## Escherichia coli argP HTH-type transcriptional regulator ArgP

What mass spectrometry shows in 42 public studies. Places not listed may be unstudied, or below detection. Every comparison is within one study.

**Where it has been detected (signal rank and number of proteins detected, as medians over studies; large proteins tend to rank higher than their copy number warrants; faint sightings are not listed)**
* cultured cells (Escherichia coli with Escherichia virus T7)	#1100 of 2700 (1 study)
* biofilm	#1100 of 2400 (1 study)
* cultured cells	#1000 of 1900 (36 studies, middle half 860 to 1200)
* cultured cells (Escherichia coli with Piromyces finnis)	#950 of 1600 (1 study)
* cultured cells (Escherichia coli with Escherichia phage hildybeyeler)	#1400 of 2400 (1 study)

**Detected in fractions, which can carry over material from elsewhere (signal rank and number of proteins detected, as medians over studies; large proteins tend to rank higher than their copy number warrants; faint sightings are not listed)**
* cultured cells, protein aggregates	#140 of 2400 (1 study)

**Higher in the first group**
* periplasmic hGH production (Hbp signal peptide) vs empty vector [Escherichia coli W3110 Δrha cells carrying a rhamnose-inducible expression vector, grown in LB]: 1.8-fold (n=3)
* EPEC-1 infection (2 h) vs uninfected [human SNU-C5 colorectal cancer cells]: 24-fold (n=2)
* EPEC-2 infection (2 h) vs uninfected [human SNU-C5 colorectal cancer cells]: 22-fold (n=2)
* EPEC-1 TirAA infection (2 h) vs uninfected [human SNU-C5 colorectal cancer cells]: 28-fold (n=2)

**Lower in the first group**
* 90 min outgrowth vs stationary phase (0 min) [Escherichia coli K-12 cells growing in LB]: 3.3-fold (n=2)
* glucose plus casamino acids vs glucose only, wild type [Escherichia coli BW25113 cells grown in M9 minimal medium]: 1.5-fold (n=3)
* glucose plus casamino acids vs glucose only, argR deletion [Escherichia coli BW25113 cells grown in M9 minimal medium]: 1.6-fold (n=3)

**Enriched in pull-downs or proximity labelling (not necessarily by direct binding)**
* RpoB-SPA pull-down vs untagged K12 mock pull-down [anti-FLAG pull-downs from Escherichia coli K12 lysate with TEV elution]: 1200-fold (n=3, technical repeats)
* Resc4 pull-down vs column without bait [soluble lysate of Escherichia coli on Ni-NTA columns]: 13-fold (n=2)